== moaE, Molybdopterin synthase catalytic subunit, Staphylococcus aureus ==

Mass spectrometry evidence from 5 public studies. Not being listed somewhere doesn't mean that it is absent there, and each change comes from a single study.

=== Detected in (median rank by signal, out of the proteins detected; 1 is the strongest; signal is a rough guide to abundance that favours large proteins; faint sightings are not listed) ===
- cultured cells: #1000 of 1700 (4 studies, 760 to 1200)

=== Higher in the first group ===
- 6 µM L15 (5 h) vs DMSO, in Staphylococcus aureus USA300 Lac (JE2) cells: 1.7-fold (n=4)

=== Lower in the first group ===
- cefazolin (16 µg/mL) vs untreated, in Staphylococcus aureus USA300 JE2 cultures in BHI broth: 2.1-fold (n=3)
- growth in milk vs growth on BHI, in Staphylococcus aureus JE2 (MRSA) cultures grown on agar: quantified only in BHI (n=5)
- growth in milk vs growth on bovine serum, in Staphylococcus aureus JE2 (MRSA) cultures grown on agar: quantified only in Serum (n=5)